# Culture supernatant of Acutalibacter muris from mouse gut compared with uninoculated broth

Acutalibacter muris, a Gram-positive anaerobe of the family Oscillospiraceae isolated from the mouse intestine, was cultured in modified brain heart infusion broth under anaerobic conditions until early plateau phase. Metabolites in the cell-free supernatant were set against those in sterile broth treated the same way. The comparison shows what this organism takes up from the medium and what it releases.

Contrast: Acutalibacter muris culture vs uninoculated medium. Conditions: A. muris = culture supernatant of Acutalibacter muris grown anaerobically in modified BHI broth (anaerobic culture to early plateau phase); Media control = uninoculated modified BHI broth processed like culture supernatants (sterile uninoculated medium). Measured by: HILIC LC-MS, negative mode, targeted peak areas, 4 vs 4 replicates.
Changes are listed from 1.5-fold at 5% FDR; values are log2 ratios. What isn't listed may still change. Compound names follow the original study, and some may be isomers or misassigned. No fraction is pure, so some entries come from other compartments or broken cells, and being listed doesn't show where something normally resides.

Of 110 compounds tested, 17 were higher and 4 lower in “A. muris” than in “Media control”.

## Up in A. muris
metabolite	log2_ratio	consistent_replicates
Glutamine	+6.3	4/4
N-Acetyltryptophan	+5.1	4/4
Ribose	+4.1	4/4
N-Acetylphenylalanine	+2.7	4/4
N-Acetylleucine	+2.4	4/4
Dihydroorotic acid	+2.3	4/4
Deoxyuridine	+2.0	4/4
Glutathione	+2.0	4/4
N-Acetylcysteine	+1.6	4/4
Proline	+1.3	4/4
Thymine	+1.3	4/4
Guanine	+1.1	4/4
N-Acetylmethionine	+1.0	4/4
Adenine	+0.9	4/4
Phosphoserine	+0.8	4/4
Thymidine	+0.7	4/4

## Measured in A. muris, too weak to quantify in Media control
molecule	replicates_detected
Dihydroxyacetone phosphate	4/4

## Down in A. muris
metabolite	log2_ratio	consistent_replicates
Ketoleucine	-0.9	4/4
Adenosine	-0.8	4/4
Pterin	-0.8	4/4
Guanosine	-0.6	4/4

Glutamine, ribose and several N-acetylated amino acids, including N-acetyltryptophan, N-acetylphenylalanine and N-acetylleucine, accumulated. Few compounds fell significantly, and those that did fell by less than twofold.